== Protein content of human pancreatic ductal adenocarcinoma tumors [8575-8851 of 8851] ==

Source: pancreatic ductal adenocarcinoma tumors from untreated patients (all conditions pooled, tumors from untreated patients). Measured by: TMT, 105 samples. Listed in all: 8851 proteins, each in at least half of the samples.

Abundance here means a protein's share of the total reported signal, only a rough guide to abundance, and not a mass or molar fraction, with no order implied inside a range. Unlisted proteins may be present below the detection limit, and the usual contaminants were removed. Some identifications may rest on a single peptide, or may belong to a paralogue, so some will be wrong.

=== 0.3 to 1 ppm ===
gene	protein id
AARSD1	Q9BTE6
ABCC10	Q5T3U5
ABHD17B	Q5VST6
AIG1	Q9NVV5
ANKRD49	Q8WVL7
AP3B2	Q13367
ARHGEF4	Q9NR80
ARRDC2	Q8TBH0
ART4	Q93070
ATAD2B	Q9ULI0
ATP13A2	Q9NQ11
ATP7B	P35670
B9D1	Q9UPM9
BCLAF3	A2AJT9
BICRA	Q9NZM4
BICRAL	Q6AI39
BRWD1	Q9NSI6
CCP110	O43303
CDK5RAP1	Q96SZ6
CDNF	Q49AH0
CEP290	O15078
CEP63	Q96MT8
CES3	Q6UWW8
CFLAR	O15519
CHD9	Q3L8U1
CHFR	Q96EP1
CHST11	Q9NPF2
CHST3	Q7LGC8
CHTF18	Q8WVB6
CLDN2	P57739
CLEC5A	Q9NY25
CRYBB1	P53674
CSF1	P09603
CSNK1G1	Q9HCP0
CSNK1G3	Q9Y6M4
CYB561	P49447
CYP2U1	Q7Z449
DAAM2	Q86T65
DAPK2	Q9UIK4
DGKE	P52429
DHRS13	Q6UX07
DIXDC1	Q155Q3
DNAAF2	Q9NVR5
DNAJC30	Q96LL9
DROSHA	Q9NRR4
DTWD1	Q8N5C7
EEF1AKMT1	Q8WVE0
EFCAB7	A8K855
EIF4EBP3	O60516
ELAC1	Q9H777
ERF	P50548
ERG	P11308
FAM118A	Q9NWS6
FAM83A	Q86UY5
FASTKD1	Q53R41
FBXL6	Q8N531
FBXL8	Q96CD0
FIZ1	Q96SL8
FREM1	Q5H8C1
FRMD4A	Q9P2Q2
FUNDC1	Q8IVP5
GAS2L1	Q99501
GBP3	Q9H0R5
GCH1	P30793
GFAP	P14136
GID4	Q8IVV7
GIMAP6	Q6P9H5
GNB5	O14775
GOLT1B	Q9Y3E0
GP1BA	P07359
GP6	Q9HCN6
GSDMA	Q96QA5
GTDC1	Q4AE62
GYPA	P02724
GZMM	P51124
HAUS5	O94927
HERPUD2	Q9BSE4
HGSNAT	Q68CP4
HIGD2A	Q9BW72
HIVEP3	Q5T1R4
HLA-DQB2	P05538
IFITM2	Q01629
IFT80	Q9P2H3
IGHV1-24	A0A0C4DH33
IGHV3-64	A0A075B6Q5
IGHV4-4	A0A075B6R2
IGSF6	O95976
IKZF3	Q9UKT9
ITM2C	Q9NQX7
JMJD7	P0C870
JPH2	Q9BR39
KANSL2	Q9H9L4
KDF1	Q8NAX2
KIAA0408	Q6ZU52
KICS2	Q96MD2
KLHDC3	Q9BQ90
KPTN	Q9Y664
KRTCAP3	Q53RY4
LIAS	O43766
LNX1	Q8TBB1
LPL	P06858
LRIG1	Q96JA1
LRRC8D	Q7L1W4
MADCAM1	Q13477
MANSC1	Q9H8J5
MARK1	Q9P0L2
MARVELD3	Q96A59
MBOAT1	Q6ZNC8
MEGF8	Q7Z7M0
MEP1A	Q16819
MINDY4	Q4G0A6
MITD1	Q8WV92
MNT	Q99583
MPEG1	Q2M385
MPZ	P25189
MS4A6A	Q9H2W1
MT-ND2	P03891
MVB12B	Q9H7P6
N4BP2L2	Q92802
NAGPA	Q9UK23
NDOR1	Q9UHB4
NEK8	Q86SG6
NOCT	Q9UK39
OSMR	Q99650
PCBP4	P57723
PCNX3	Q9H6A9
PCP4	P48539
PDE2A	O00408
PDGFD	Q9GZP0
PDZD2	O15018
PEBP4	Q96S96
PEDS1	A5PLL7
PEX11A	O75192
PEX12	O00623
PIGH	Q14442
PINX1	Q96BK5
PLA1A	Q53H76
PLPP6	Q8IY26
PM20D1	Q6GTS8
PNMA1	Q8ND90
PNPLA4	P41247
POLD4	Q9HCU8
POP5	Q969H6
PPM1J	Q5JR12
PRDM16	Q9HAZ2
PRMT7	Q9NVM4
PROSER1	Q86XN7
PRR14L	Q5THK1
PTPN21	Q16825
PTPN22	Q9Y2R2
PYROXD2	Q8N2H3
RAB30	Q15771
RAD54L2	Q9Y4B4
RAP2A	P10114
RASEF	Q8IZ41
RASSF1	Q9NS23
RBM18	Q96H35
RC3H2	Q9HBD1
RFFL	Q8WZ73
RFXAP	O00287
RNPC3	Q96LT9
RPUSD3	Q6P087
RRAD	P55042
RRAGB	Q5VZM2
RRN3	Q9NYV6
RUNDC1	Q96C34
SCARF1	Q14162
SDK1	Q7Z5N4
SEMA3B	Q13214
SEPTIN3	Q9UH03
SESN1	Q9Y6P5
SFRP5	Q5T4F7
SGK2	Q9HBY8
SHCBP1	Q8NEM2
SHROOM4	Q9ULL8
SLC25A16	P16260
SLC25A21	Q9BQT8
SLC25A45	Q8N413
SLC30A2	Q9BRI3
SLCO4C1	Q6ZQN7
SNAP47	Q5SQN1
SNX24	Q9Y343
SPC25	Q9HBM1
SRSF8	Q9BRL6
SSBP4	Q9BWG4
STEAP2	Q8NFT2
STN1	Q9H668
STX16	O14662
SUGCT	Q9HAC7
SULT1A2	P50226
SYN2	Q92777
SYT7	O43581
SYTL3	Q4VX76
TADA2B	Q86TJ2
TFAP4	Q01664
TFDP2	Q14188
TMEM120B	A0PK00
TMEM128	Q5BJH2
TMEM134	Q9H6X4
TMEM135	Q86UB9
TMEM208	Q9BTX3
TMEM59	Q9BXS4
TNFAIP1	Q13829
TNFAIP8L3	Q5GJ75
TNFRSF11A	Q9Y6Q6
TNK1	Q13470
TP53INP2	Q8IXH6
TRIM36	Q9NQ86
TRPV4	Q9HBA0
TSKU	Q8WUA8
TTI2	Q6NXR4
TUT1	Q9H6E5
UBE2E3	Q969T4
UVSSA	Q2YD98
VPS33B	Q9H267
YDJC	A8MPS7
ZBTB11	O95625
ZBTB2	Q8N680
ZBTB40	Q9NUA8
ZC3H8	Q8N5P1
ZCCHC7	Q8N3Z6
ZDHHC4	Q9NPG8
ZFYVE27	Q5T4F4
ZNF436	Q9C0F3
ZNF446	Q9NWS9
ZNF507	Q8TCN5
ZNF654	Q8IZM8
ZNF668	Q96K58
ZNF8	P17098
ZNF827	Q17R98
ZNRF1	Q8ND25
ZZZ3	Q8IYH5

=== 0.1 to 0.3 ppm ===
gene	accession
ACVR2A	P27037
ALKBH1	Q13686
AMOTL2	Q9Y2J4
ARAP2	Q8WZ64
ARHGEF25	Q86VW2
ASB1	Q9Y576
BMF	Q96LC9
C1orf226	A1L170
CDK2AP1	O14519
CDYL2	Q8N8U2
CREBRF	Q8IUR6
DTD2	Q96FN9
DZIP3	Q86Y13
E2F5	Q15329
FOXA3	P55318
GPAM	Q9HCL2
GRAMD1B	Q3KR37
HACD4	Q5VWC8
KCTD15	Q96SI1
KLHDC9	Q8NEP7
LAT2	Q9GZY6
LRCH2	Q5VUJ6
LTO1	Q8WV07
MBTPS1	Q14703
METAP1D	Q6UB28
NXT2	Q9NPJ8
PKIB	Q9C010
PPM1M	Q96MI6
PRMT6	Q96LA8
PSEN2	P49810
PTF1A	Q7RTS3
RHAG	Q02094
SFR1	Q86XK3
SIRT7	Q9NRC8
SLC46A3	Q7Z3Q1
SLC7A2	P52569
TENT5A	Q96IP4
TM4SF4	P48230
ZDHHC18	Q9NUE0
ZDHHC6	Q9H6R6
ZFP90	Q8TF47
ZFTA	C9JLR9
ZNF3	P17036

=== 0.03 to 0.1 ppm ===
gene	accession
SLC2A6	Q9UGQ3
TRMT44	Q8IYL2